## Equus caballus TAPBP – Tapasin

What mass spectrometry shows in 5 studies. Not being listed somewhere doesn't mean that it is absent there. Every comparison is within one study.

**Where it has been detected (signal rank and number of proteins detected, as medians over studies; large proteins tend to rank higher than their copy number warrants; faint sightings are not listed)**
- endometrium	no. 800 of 2000 (1 study)
- common digital extensor tendon	no. 1300 of 3800 (1 study)
- superficial digital flexor tendon	no. 1500 of 4600 (1 study)
- deep digital flexor tendon	no. 1500 of 3900 (1 study)
- left ventricle	no. 2100 of 4500 (1 study)
- right atrium	no. 2400 of 4800 (1 study)
- left atrium	no. 2200 of 3800 (2 studies, 2000 to 2300)
- myofibroblasts	no. 2100 of 3200 (1 study)
- right ventricle	no. 2500 of 4600 (1 study)